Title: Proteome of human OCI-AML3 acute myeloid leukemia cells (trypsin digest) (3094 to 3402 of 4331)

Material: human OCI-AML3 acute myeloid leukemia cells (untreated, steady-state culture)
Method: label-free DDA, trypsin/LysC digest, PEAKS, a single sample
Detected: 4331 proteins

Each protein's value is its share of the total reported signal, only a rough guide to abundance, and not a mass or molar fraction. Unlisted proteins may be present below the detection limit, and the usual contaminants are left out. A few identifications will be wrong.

DDB2  9 ppm
SPART  9 ppm
SLU7  9 ppm
ATP6AP1  9 ppm
CASP2  9 ppm
H6PD  9 ppm
SKI  9 ppm
STXBP3  9 ppm
CCDC93  9 ppm
PTCD2  8.9 ppm
CDK5  8.9 ppm
RSRC2  8.9 ppm
SASS6  8.9 ppm
WAS  8.9 ppm
Mgu  8.9 ppm
BORCS7  8.9 ppm
MRPL4  8.8 ppm
CCZ1  8.8 ppm
GOLT1B  8.8 ppm
USF2  8.8 ppm
BARD1  8.8 ppm
FAM3C  8.8 ppm
LRRC41  8.8 ppm
EVI2B  8.7 ppm
MAX  8.7 ppm
NBAS  8.7 ppm
TRIM4  8.7 ppm
PELO  8.6 ppm
ARFIP2  8.6 ppm
TRIAP1  8.6 ppm
NSUN5  8.6 ppm
DYRK1A  8.6 ppm
SMAD4  8.6 ppm
GTF2H1  8.6 ppm
TAF15  8.6 ppm
GSE1  8.6 ppm
PRRC1  8.6 ppm
TMEM126A  8.6 ppm
PRMT3  8.5 ppm
SEMA4D  8.5 ppm
MICOS13  8.5 ppm
FANCD2  8.5 ppm
PANK2  8.5 ppm
TRMT11  8.4 ppm
CAMSAP1  8.4 ppm
ITPK1  8.4 ppm
GOLGA2  8.4 ppm
UNC5C  8.4 ppm
UBL4A  8.4 ppm
MAP3K1  8.4 ppm
NFYA  8.4 ppm
GATD1  8.4 ppm
GFI1  8.4 ppm
MT-ATP6  8.3 ppm
CHP1  8.3 ppm
ADD3  8.3 ppm
IFI44  8.3 ppm
ERCC3  8.3 ppm
RAB24  8.3 ppm
TRRAP  8.2 ppm
RUNX3  8.2 ppm
MAP2K4  8.2 ppm
EXOC2  8.2 ppm
TCF25  8.2 ppm
TIMM21  8.2 ppm
MED11  8.1 ppm
CRTC2  8.1 ppm
BCL7B  8.1 ppm
THAP11  8.1 ppm
UBE2C  8.1 ppm
RNF126  8 ppm
RBM33  8 ppm
S100A8  8 ppm
HTT  8 ppm
AP3M1  8 ppm
WDR48  8 ppm
RABEP1  8 ppm
PTMS  8 ppm
TGFBR1  8 ppm
CFAP20  8 ppm
OGFRL1  8 ppm
PAPOLG  7.9 ppm
SPAG5  7.9 ppm
TMEM205  7.9 ppm
FAM50A  7.9 ppm
PARL  7.9 ppm
FAHD1  7.9 ppm
TFDP1  7.9 ppm
PCM1  7.9 ppm
PLP2  7.9 ppm
TCIRG1  7.9 ppm
MICALL1  7.9 ppm
MOB4  7.9 ppm
MAP4K2  7.9 ppm
USE1  7.9 ppm
RAMAC  7.8 ppm
SLC30A7  7.8 ppm
MTMR14  7.8 ppm
TADA1  7.8 ppm
BCKDK  7.8 ppm
FBXO4  7.8 ppm
F11R  7.8 ppm
METTL26  7.8 ppm
TAOK1  7.8 ppm
HERC5  7.8 ppm
RSRC1  7.8 ppm
COA7  7.8 ppm
TLE3  7.8 ppm
ARIH2  7.8 ppm
RBM26  7.8 ppm
TRIM27  7.8 ppm
METTL3  7.8 ppm
RABGAP1  7.8 ppm
BCS1L  7.7 ppm
UAP1L1  7.7 ppm
PIK3CB  7.7 ppm
ARF4  7.7 ppm
ZHX1  7.7 ppm
TMED1  7.7 ppm
INTS11  7.7 ppm
CIAO2A  7.7 ppm
BRD7  7.7 ppm
E4F1  7.6 ppm
STRBP  7.6 ppm
TIMP1  7.6 ppm
ARHGEF7  7.6 ppm
ELP3  7.6 ppm
ELMO2  7.6 ppm
B3GNT2  7.6 ppm
MRE11  7.6 ppm
MRPL10  7.6 ppm
PTGES2  7.6 ppm
EMC4  7.6 ppm
UNCX  7.5 ppm
PPFIA1  7.5 ppm
CLCN7  7.5 ppm
ZNF668  7.5 ppm
JAK1  7.5 ppm
MRPL9  7.5 ppm
RBM5  7.5 ppm
ECI2  7.5 ppm
EMB  7.5 ppm
TSN  7.5 ppm
DPH2  7.5 ppm
NOA1  7.5 ppm
CTU1  7.5 ppm
MASTL  7.5 ppm
NKAP  7.4 ppm
ZNRF2  7.4 ppm
MAPK14  7.4 ppm
PHF6  7.4 ppm
PTPN9  7.4 ppm
RAB7B  7.4 ppm
IMP4  7.4 ppm
MYC  7.4 ppm
TTC5  7.4 ppm
MCRIP1  7.4 ppm
SLC25A40  7.4 ppm
MAIP1  7.3 ppm
SEMA4C  7.3 ppm
IFIT5  7.3 ppm
NUDT2  7.3 ppm
MDN1  7.3 ppm
COPS7A  7.3 ppm
RXRA  7.3 ppm
USP8  7.3 ppm
BCCIP  7.3 ppm
PLXND1  7.2 ppm
FSAF1  7.2 ppm
SPAG7  7.2 ppm
PIGK  7.2 ppm
PRKAB1  7.2 ppm
SYAP1  7.2 ppm
NISCH  7.2 ppm
OVCA2  7.2 ppm
CDA  7.2 ppm
TDP2  7.2 ppm
PRR11  7.2 ppm
ISOC1  7.2 ppm
KCNAB2  7.1 ppm
SLC7A6  7.1 ppm
C9orf78  7.1 ppm
DUSP3  7.1 ppm
MED25  7.1 ppm
DGAT1  7.1 ppm
FLII  7.1 ppm
P2RX4  7.1 ppm
BRD2  7.1 ppm
C8orf33  7.1 ppm
CENPH  7.1 ppm
KLF16  7.1 ppm
MVD  7 ppm
OSCAR  7 ppm
SH3GL1  7 ppm
RPF1  7 ppm
PPP2CB  7 ppm
CLEC16A  7 ppm
FES  7 ppm
HPF1  7 ppm
SMG1  7 ppm
CHLSN  7 ppm
MARK2  7 ppm
AMER1  7 ppm
MIF4GD  7 ppm
TBP  7 ppm
RALY  7 ppm
SMAP  7 ppm
RAB6A  7 ppm
THEMIS2  7 ppm
ECSIT  7 ppm
ARHGEF1  7 ppm
EXOC1  7 ppm
MICU2  6.9 ppm
SDE2  6.9 ppm
DCP1B  6.9 ppm
CENPC  6.9 ppm
HDAC7  6.9 ppm
PI4KB  6.9 ppm
APPL1  6.9 ppm
ACTR1A  6.9 ppm
GM2A  6.9 ppm
CNST  6.9 ppm
PCCA  6.8 ppm
MRPL51  6.8 ppm
CCDC51  6.8 ppm
UBE4B  6.8 ppm
FTSJ1  6.8 ppm
TTC38  6.8 ppm
SIRT7  6.8 ppm
EPS15L1  6.8 ppm
ITGAV  6.8 ppm
RP2  6.8 ppm
RER1  6.8 ppm
GPAA1  6.8 ppm
ZNF148  6.8 ppm
BUD23  6.7 ppm
USP13  6.7 ppm
TMEM120A  6.7 ppm
SCLY  6.7 ppm
POLE4  6.7 ppm
PAXBP1  6.7 ppm
TOX4  6.7 ppm
CEP128  6.7 ppm
CANT1  6.7 ppm
DPYD  6.6 ppm
MTG1  6.6 ppm
ACOX3  6.6 ppm
TMEM68  6.6 ppm
SAP30L  6.6 ppm
MORC3  6.6 ppm
PDXK  6.6 ppm
KRIT1  6.6 ppm
ITPRIP  6.6 ppm
PRKRIP1  6.6 ppm
SIPA1L1  6.6 ppm
MED24  6.6 ppm
CCDC43  6.6 ppm
RAB5A  6.6 ppm
FAM120B  6.6 ppm
MAP3K7  6.6 ppm
SPIN1  6.5 ppm
ADA2  6.5 ppm
ZC3H7B  6.5 ppm
NFKB2  6.5 ppm
RNF169  6.5 ppm
PDPR  6.5 ppm
MORC2  6.5 ppm
VPS53  6.4 ppm
PMS2  6.4 ppm
HMGCLL1  6.4 ppm
CEP85  6.4 ppm
RIPK1  6.4 ppm
KIF14  6.4 ppm
MCAT  6.4 ppm
CHCHD1  6.4 ppm
FLT3  6.4 ppm
RIOK2  6.4 ppm
TCF20  6.4 ppm
ARPC1A  6.4 ppm
CCNA2  6.4 ppm
NRDE2  6.4 ppm
MTF2  6.4 ppm
VPS72  6.4 ppm
HAGH  6.4 ppm
EI24  6.3 ppm
NSL1  6.3 ppm
PSMA7  6.3 ppm
STK11IP  6.3 ppm
NFKB1  6.3 ppm
FOXP1  6.3 ppm
FOXK2  6.3 ppm
TRIP11  6.3 ppm
LIX1L  6.3 ppm
NCK2  6.3 ppm
RREB1  6.3 ppm
ANAPC5  6.3 ppm
SNRNP35  6.2 ppm
MACO1  6.2 ppm
HAUS8  6.2 ppm
ARNT  6.2 ppm
WDR83  6.2 ppm
BRAT1  6.2 ppm
SQLE  6.2 ppm
HDHD2  6.2 ppm
SS18  6.2 ppm
WAC  6.2 ppm
XPO6  6.2 ppm
GOLM2  6.2 ppm
RACGAP1  6.2 ppm